== THOC2 (THO complex subunit 2) in Homo sapiens (entries 1 to 292 of 877) ==

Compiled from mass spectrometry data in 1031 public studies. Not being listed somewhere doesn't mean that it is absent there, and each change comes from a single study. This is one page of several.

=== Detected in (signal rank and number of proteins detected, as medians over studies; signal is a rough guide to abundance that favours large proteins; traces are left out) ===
LM2 cells; #240 of 7400 (1 study)
K029A cells; #240 of 6600 (1 study)
embryoid bodies; #320 of 7200 (1 study)
NALM-6 cells; #360 of 8100 (1 study)
OCI-Ly1 cells; #390 of 7900 (1 study)
D283 Med cells; #470 of 9600 (1 study)
MDA-MB-231-LM2 cells; #360 of 5600 (1 study)
Flp-In T-REx 293 cells; #460 of 8300 (1 study)
NCI-H929 cells; #460 of 8500 (1 study)
T-ALL cells; #370 of 4800 (2 studies, 170 to 570)
cervical squamous cell carcinoma cells; #430 of 6300 (1 study)
KBM-7 cells; #470 of 7500 (1 study)
iPSC-derived neural cells; #520 of 8300 (1 study)
NCI-H1568 cells; #520 of 7200 (1 study)
VM-Cub-1 cells; #320 of 2400 (1 study)
JJN-3 cells; #600 of 8400 (1 study)
293T cells (Homo sapiens with Severe acute respiratory syndrome coronavirus 2); #580 of 7600 (1 study)
MEL202 R625G-DEG cells; #600 of 7900 (1 study)
ovarian clear cell carcinoma cells; #540 of 6100 (1 study)
SF188 cells; #360 of 2800 (1 study)
Huh7 cells (Homo sapiens with MERS coronavirus); #590 of 6900 (1 study)
1BR3-hTERT cells; #630 of 7400 (1 study)
acute myeloid leukemia cells; #490 of 4300 (1 study)
A549 cells (Homo sapiens with Human adenovirus C serotype 5); #570 of 5600 (1 study)
N/TERT-1 keratinocytes; #630 of 6900 (1 study)
RT-112 cells; #390 of 2600 (1 study)
HCCLM3 cells; #600 of 5800 (1 study)
GSC456 glioblastoma stem cells; #660 of 7000 (1 study)
TIG-3 cells; #660 of 6700 (1 study)
embryonic stem cells; #700 of 7200 (5 studies, 650 to 3700)
iPSC-derived neuronal cells; #720 of 7600 (1 study)
MCF7 and T47D cells; #730 of 7400 (1 study)
U937 cells; #660 of 5800 (5 studies, 330 to 1100)
SNU-C5 cells (Homo sapiens with Escherichia coli); #850 of 9100 (1 study)
293T cells; #650 of 5400 (2 studies, 590 to 720)
A549-hACE2 cells (Homo sapiens with Severe acute respiratory syndrome coronavirus 2); #740 of 6700 (1 study)
HBLAK cells; #440 of 2400 (1 study)
A549-hACE2 cells; #740 of 6700 (1 study)
renal proximal tubular epithelial cells; #790 of 7500 (1 study)
NCI-H660 cells; #880 of 9500 (1 study)
renal proximal tubular epithelial cells (Homo sapiens with BK polyomavirus); #790 of 7500 (1 study)
SCaBER cells; #680 of 5400 (1 study)
cancer cell lines; #780 of 6900 (2 studies, 730 to 830)
A549 cells (Homo sapiens with Simian adenovirus Y25 with Severe acute respiratory syndrome coronavirus 2); #750 of 6400 (1 study)
KYSE-270 cells; #860 of 8300 (1 study)
SNU-C5 cells; #840 of 8000 (1 study)
proximal tubular epithelial cells; #750 of 6400 (1 study)
PSN1 cells; #900 of 8900 (1 study)
cultured breast cell line; #790 of 6900 (1 study)
BT-549 cells; #800 of 7000 (3 studies, 420 to 1800)
SUM159PT cells; #710 of 5600 (5 studies, 440 to 2900)
naive pluripotent stem cells; #640 of 4300 (1 study)
KM12 cells; #720 of 5500 (2 studies, 700 to 740)
UT-7 cells; #750 of 5900 (1 study)
osteosarcoma cells; #830 of 7100 (1 study)
dental pulp stem cells; #650 of 4400 (1 study)
ME-1 cells; #760 of 5800 (1 study)
COR-L24 cells; #930 of 8500 (1 study)
peripheral blood mononuclear cells; #790 of 6100 (4 studies, 470 to 3900)
MDA-MB-468 cells; #760 of 5600 (5 studies, 360 to 1800)
pancreatic cancer cells; #810 of 6300 (3 studies, 320 to 830)
GP2d cells; #810 of 6200 (1 study)
HL-60 cells; #760 of 5400 (5 studies, 590 to 2100)
U1 cells (Homo sapiens with Human immunodeficiency virus 1); #830 of 6400 (1 study)
KM12L4a cells; #780 of 5600 (1 study)
MKL-1 cells (Homo sapiens with Merkel cell polyomavirus); #660 of 3900 (1 study)
PLB-985 cells; #810 of 5900 (1 study)
HEL92.1.7 cells; #810 of 5800 (1 study)
WaGa cells (Homo sapiens with Merkel cell polyomavirus); #690 of 4200 (1 study)
RC-K8 cells; #940 of 7800 (1 study)
RH36 cells; #700 of 4300 (1 study)
EA.hy926 cells; #950 of 7900 (2 studies, 760 to 1200)
LNCaP AI cells; #880 of 6700 (1 study)
MOLT-4 cells; #810 of 5600 (2 studies, 670 to 940)
urothelial cells; #970 of 7500 (1 study)
urothelial cells (Homo sapiens with BK polyomavirus); #980 of 7500 (1 study)
cultured cancer cells; #1000 of 8300 (1 study)
SNU-423 cells; #960 of 6600 (1 study)
CHME3 cells; #730 of 3800 (1 study)
RS4;11 cells; #900 of 5800 (1 study)
THP-1 macrophages (Homo sapiens with Vaccinia virus); #1000 of 7200 (1 study)
SEM cells; #1100 of 8100 (1 study)
SKM-1 cells; #920 of 6000 (1 study)
Hep3B2.1-7 cells; #980 of 6600 (1 study)
TEX cells; #990 of 6800 (1 study)
SET-2 cells; #930 of 5900 (1 study)
SIG-M5 cells; #930 of 5800 (1 study)
fibroblasts (Homo sapiens with Human betaherpesvirus 5); #1000 of 6900 (1 study)
Flp-In 293 cells; #1100 of 7700 (1 study)
giant cell tumor of bone cells; #1000 of 7000 (1 study)
MM6 cells; #960 of 5900 (1 study)
KG-1 cells; #970 of 6000 (1 study)
PeTa cells; #760 of 3700 (1 study)
HFFF-TERT fibroblasts; #1000 of 6900 (2 studies, 1000 to 1100)
Jurkat cells; #970 of 5900 (18 studies, middle half 850 to 1300)
PL-21 cells; #970 of 5700 (1 study)
HMy2.C1R cells; #1100 of 7700 (1 study)
SW1710 cells; #640 of 2500 (1 study)
JeKo-1 cells; #960 of 5500 (1 study)
CD34+ hematopoietic stem/progenitor cells; #1100 of 7000 (1 study)
T-REx-293 cells; #1100 of 7100 (2 studies, 1000 to 1100)
peripheral blood leukemia cells; #970 of 5600 (3 studies, 800 to 1000)
HFFF-TERT fibroblasts (Homo sapiens with Vaccinia virus); #1100 of 6900 (2 studies, 1000 to 1200)
gastric cancer cell lines; #1100 of 7500 (1 study)
iPSC-derived cardioids; #890 of 4600 (1 study)
HFFF2 cells (Homo sapiens with Human betaherpesvirus 5); #1100 of 6800 (1 study)
stem cell-derived cerebral organoids; #980 of 5600 (1 study)
SW1463 cells; #1200 of 8600 (1 study)
UM-UC-3 cells; #850 of 4100 (2 studies, 470 to 1200)
EOL-1 cells; #1000 of 5900 (1 study)
HCC827 cells; #890 of 4500 (2 studies, 640 to 1100)
SD-1 cells; #1000 of 5700 (1 study)
A549 cells (Homo sapiens with Influenza B virus); #980 of 5300 (1 study)
K562 cells; #1000 of 5900 (23 studies, middle half 700 to 1300)
kidney tubular epithelial cells; #1300 of 9200 (1 study)
tumor; #1100 of 6200 (1 study)
ML-2 cells; #1000 of 5800 (1 study)
GAMG cells; #1100 of 7000 (2 studies, 850 to 1400)
HAP1 cells; #1100 of 7100 (11 studies, middle half 570 to 1500)
OCI-AML5 cells; #1100 of 5900 (1 study)
A673 cells; #1100 of 5900 (2 studies, 660 to 1500)
B cells; #970 of 4900 (2 studies, 390 to 1600)
peripheral blood AML blasts; #1000 of 5500 (1 study)
colorectal cancer organoids; #1100 of 6300 (2 studies, 800 to 1400)
low-grade serous ovarian cancer cells; #810 of 3400 (1 study)
Mono-Mac-6 cells; #1100 of 6000 (1 study)
Kasumi-1 cells; #950 of 4500 (3 studies, 690 to 1100)
urothelial tumoroids; #870 of 3800 (1 study)
T2 cells; #970 of 4700 (1 study)
A549 cells (Homo sapiens with Influenza A virus); #1200 of 7100 (4 studies, 430 to 1900)
OVCAR-8 cells; #1100 of 6300 (2 studies, 840 to 1400)
hESC-derived organoids; #1200 of 7200 (1 study)
Ewing sarcoma xenograft tumors (Homo sapiens with Mus musculus); #1100 of 5600 (1 study)
CD4+ T cells; #1300 of 7700 (3 studies, 630 to 1700)
KG-1a cells; #1100 of 6000 (1 study)
LS180 cells; #1500 of 11000 (1 study)
T24 cells; #1100 of 5700 (3 studies, 480 to 1500)
HaCaT cells (Homo sapiens with Human alphaherpesvirus 1); #1100 of 5800 (1 study)
OVCAR-3 cells; #1400 of 8700 (2 studies, 1200 to 1600)
OCI-AML2 cells; #1100 of 5200 (2 studies, 1000 to 1100)
HT-29 cells; #1200 of 7100 (6 studies, 220 to 2600)
iPSC-derived cardiac cells; #1200 of 6800 (1 study)
bone marrow mesenchymal stem cells; #1200 of 7100 (1 study)
HFFF-TERT fibroblasts (Homo sapiens with Human betaherpesvirus 5); #1200 of 7000 (2 studies, 990 to 1500)
RD cells; #1300 of 7700 (2 studies, 1100 to 1500)
Calu-3 cells; #1300 of 7400 (2 studies, 920 to 1700)
fibroblasts (Homo sapiens with human cytomegalovirus); #1200 of 6600 (1 study)
prostate cancer cells; #1300 of 7100 (3 studies, 1100 to 2300)
SU.86.86 cells; #1400 of 7900 (1 study)
iPSC-derived astrocytes (Homo sapiens with JC polyomavirus); #1300 of 7600 (1 study)
SH-SY5Y cells; #1300 of 7300 (14 studies, middle half 860 to 1600)
AsPC-1 cells; #1100 of 5300 (2 studies, 1000 to 1200)
dermal microvascular endothelial cells; #1300 of 6700 (2 studies, 900 to 1600)
A549-ACE2 cells; #1200 of 5700 (3 studies, 290 to 2500)
mammary xenograft tumor (Homo sapiens with Mus musculus); #1400 of 8100 (1 study)
SK-N-BE(2) cells (Homo sapiens with Human alphaherpesvirus 3); #1200 of 5600 (1 study)
OECM-1 cells; #1300 of 6700 (1 study)
MIA PaCa-2 cells; #1100 of 5200 (11 studies, middle half 660 to 1200)
MEG-01 cells; #1300 of 7300 (2 studies, 1200 to 1500)
C-28/I2 cells; #980 of 3800 (1 study)
Huh7 cells (Homo sapiens with SARS coronavirus); #1300 of 6500 (1 study)
CD4+CCR6+ T cells; #1100 of 5000 (1 study)
naive T cells; #1200 of 5400 (1 study)
AMO-1 cells; #1200 of 5300 (1 study)
HSMM-C3 cells; #1000 of 4100 (1 study)
MV4-11 cells; #1300 of 6300 (6 studies, 880 to 2600)
H441 cells; #1400 of 7600 (3 studies, 1400 to 1600)
A549-ACE2 cells (Homo sapiens with Severe acute respiratory syndrome coronavirus 2); #1200 of 5700 (3 studies, 320 to 2400)
A-498 cells; #1400 of 7400 (1 study)
HEK293T cells; #1200 of 5500 (42 studies, middle half 1000 to 1400)
iPS cells; #1000 of 3800 (4 studies, 810 to 2000)
LNCaP cells; #1300 of 6000 (7 studies, 700 to 1900)
LM3 cells; #1200 of 5300 (1 study)
lentoid bodies; #1500 of 8700 (1 study)
skin tumor; #1300 of 6500 (1 study)
TT cells; #1500 of 8100 (1 study)
AML blasts; #1300 of 5800 (2 studies, 1200 to 1300)
Merkel cell carcinoma xenograft tumor (Homo sapiens with Mus musculus); #1700 of 11000 (1 study)
Calu-3 cells (Homo sapiens with Severe acute respiratory syndrome coronavirus 2); #1400 of 7400 (4 studies, 870 to 1700)
induced pluripotent stem cells; #1500 of 7700 (15 studies, middle half 790 to 2000)
SW480 and SW620 cells; #1000 of 3700 (1 study)
HEK293 cells; #1300 of 6000 (46 studies, middle half 960 to 1700)
HPAC cells; #1100 of 4100 (2 studies, 870 to 1300)
Mast97 cells; #1600 of 8700 (1 study)
HPAF-II cells; #1200 of 4900 (1 study)
A2780 cells; #1500 of 7300 (3 studies, 1000 to 1700)
THP-1 cells; #1200 of 5000 (16 studies, middle half 760 to 1700)
OV231 cells; #1500 of 7200 (1 study)
Huh7 cells; #1500 of 7300 (10 studies, middle half 830 to 2300)
RKO cells; #1300 of 5900 (7 studies, 290 to 2600)
PC-3 and PC-3M cells; #900 of 2600 (1 study)
SiHa cells (Homo sapiens with Human papillomavirus type 16); #1100 of 3900 (1 study)
KCNR cells; #1700 of 8700 (1 study)
lymphoma cell lines; #1700 of 9100 (1 study)
SW620 cells; #1300 of 5000 (6 studies, 680 to 1600)
MAST109 cells; #1700 of 8700 (1 study)
HaCaT cells; #1600 of 8400 (3 studies, 1200 to 1700)
HEK293T cells (Homo sapiens with Severe acute respiratory syndrome coronavirus 2); #1300 of 5200 (1 study)
Ewing sarcoma cells; #1500 of 7300 (1 study)
mesenchymal stem cells; #1500 of 6900 (2 studies, 840 to 2100)
memory T cells; #1300 of 5500 (1 study)
hTERT RPE-1 cells; #1600 of 7800 (2 studies, 1100 to 2100)
MOLM-13 cells; #1300 of 4800 (4 studies, 1000 to 2300)
HSC-6 cells; #1000 of 3200 (1 study)
testis; #1400 of 5700 (1 study)
Burkitt lymphoma tumor; #1300 of 4900 (1 study)
fibroblasts; #1600 of 7300 (3 studies, 1400 to 1700)
HT-1080 cells; #1300 of 5000 (5 studies, 870 to 2800)
NB4 cells; #1300 of 4900 (2 studies, 990 to 1600)
soleus muscle; #1400 of 5800 (1 study)
92-1 cells; #1000 of 2900 (1 study)
CD34+ bone marrow cells; #1200 of 4100 (1 study)
NCI-H23 cells; #1400 of 5400 (2 studies, 1200 to 1600)
SW480 cells; #1500 of 6500 (9 studies, middle half 1100 to 1700)
urothelial tumor cells; #1200 of 3700 (1 study)
THP-1 cells (Homo sapiens with Semliki Forest virus); #1300 of 4900 (1 study)
neural stem cells; #1800 of 8400 (2 studies, 1500 to 2000)
Panc 10.05 cells; #1400 of 5500 (1 study)
U2OS cells; #1500 of 6400 (15 studies, middle half 1200 to 2100)
2102Ep cells; #1100 of 3200 (1 study)
BT-20 cells; #1500 of 6000 (2 studies, 630 to 2400)
NB1 cells; #1800 of 8300 (2 studies, 1200 to 2300)
MCF10A cells; #1600 of 6800 (6 studies, 450 to 2100)
tumor pericytes; #1500 of 5600 (1 study)
HFFF2 cells; #1600 of 6700 (1 study)
MCF7-TR cells; #1100 of 3100 (1 study)
Caco-2 cells (Homo sapiens with Severe acute respiratory syndrome coronavirus 2); #1400 of 5100 (4 studies, 920 to 1700)
iPSC-derived retinal pigment epithelium; #1700 of 7600 (1 study)
Huh7 cells (Homo sapiens with Severe acute respiratory syndrome coronavirus 2); #1500 of 5900 (2 studies, 460 to 2600)
peripheral blood leukocytes; #1300 of 4100 (1 study)
CD8+ CAR-T cells; #1600 of 6400 (1 study)
thymus; #1100 of 3100 (1 study)
fibroblasts (Homo sapiens with Murine respirovirus); #1700 of 7300 (1 study)
A549 cells; #1600 of 6400 (25 studies, middle half 1100 to 2000)
BT-474 cells; #1500 of 5800 (4 studies, 430 to 2200)
glioma stem cells; #1700 of 7000 (3 studies, 1400 to 1900)
foreskin fibroblasts; #1400 of 5100 (2 studies, 990 to 1900)
MO3.13 cells; #1000 of 2400 (2 studies, 680 to 1300)
Panc-1 cells; #1600 of 5900 (7 studies, 710 to 1900)
Ramos cells; #1400 of 4500 (5 studies, 880 to 1700)
osteoblasts; #1700 of 7100 (1 study)
HMC3 cells; #1800 of 8100 (2 studies, 1100 to 2600)
valve interstitial cells; #1800 of 7600 (1 study)
H460 cells; #1400 of 4800 (2 studies, 890 to 1900)
LS1034 cells; #1800 of 7900 (1 study)
RPMI-8226 cells; #1600 of 6200 (2 studies, 1500 to 1800)
medulloblastoma; #1800 of 7700 (2 studies, 1800 to 1900)
MRC-5 cells (Homo sapiens with Simian adenovirus Y25 with Severe acute respiratory syndrome coronavirus 2); #1600 of 5900 (1 study)
1411H cells; #950 of 2100 (1 study)
chronic lymphocytic leukemia cells; #1300 of 3800 (3 studies, 1200 to 1800)
neural progenitor cells; #1800 of 7300 (3 studies, 1500 to 1900)
colon organoids; #1500 of 5400 (2 studies, 970 to 2100)
OE33 cells; #1400 of 4600 (2 studies, 1300 to 1500)
retinal pigment epithelium; #1800 of 7100 (1 study)
T47D cells; #1500 of 5200 (6 studies, 480 to 3300)
medulloblastoma tumor; #1900 of 8300 (1 study)
OPM-2 cells; #1900 of 8100 (1 study)
OCI-AML3 cells; #1400 of 4300 (3 studies, 960 to 1800)
pancreatic tumor; #1900 of 8200 (2 studies, 1600 to 2300)
VCaP cells; #1700 of 6300 (2 studies, 1200 to 2200)
Ishikawa cells; #1600 of 5400 (2 studies, 1000 to 2100)
astrocytes (Homo sapiens with Human immunodeficiency virus 1 with Severe acute respiratory syndrome coronavirus 2); #1600 of 5600 (1 study)
teratoma; #1300 of 3400 (1 study)
kidney tubules; #1500 of 5000 (1 study)
midbrain organoids; #1700 of 6300 (1 study)
H1792 cells; #1200 of 2900 (1 study)
trophectoderm-like cells; #2100 of 8600 (1 study)
cancer-associated fibroblasts; #1800 of 6700 (2 studies, 1700 to 1900)
Caco-2 cells; #1600 of 5200 (5 studies, 810 to 1800)
organotypic epidermis; #1800 of 6700 (1 study)
pancreatic neuroendocrine neoplasm; #1900 of 7000 (1 study)
Huh1 cells; #1700 of 5900 (2 studies, 480 to 2900)
HK-2 cells (Homo sapiens with Severe acute respiratory syndrome coronavirus 2); #1500 of 4300 (1 study)
P12-ICHIKAWA cells; #1300 of 3300 (1 study)
MCF-7 cells; #1600 of 5200 (26 studies, middle half 1100 to 2000)
BxPC-3 cells; #1300 of 3400 (2 studies)
glioblastoma cells; #1800 of 6400 (5 studies, 680 to 3800)
liver sinusoidal endothelial cells; #1900 of 6800 (1 study)
Capan-2 cells; #1600 of 4900 (1 study)
U-87 MG cells; #1600 of 5200 (4 studies, 750 to 2100)
PEO1 cells; #1800 of 6300 (1 study)
HCT-15 cells; #1700 of 5400 (1 study)
HEL cells; #1700 of 5500 (1 study)
tumor interstitial fluid; #1100 of 2200 (1 study)
H1299 cells; #1800 of 5900 (2 studies, 1700 to 1800)
A375 cells; #1800 of 6000 (13 studies, middle half 1100 to 2000)
craniopharyngioma; #1400 of 3600 (1 study)
NIH:OVCAR-3 cells; #1600 of 4900 (1 study)
HEK293 Flp-In cells; #2100 of 8400 (1 study)
DAOY cells; #1800 of 5900 (2 studies, 1300 to 2300)
HD-MB03 cells; #1500 of 4300 (2 studies, 1400 to 1700)
neurons; #1800 of 5800 (1 study)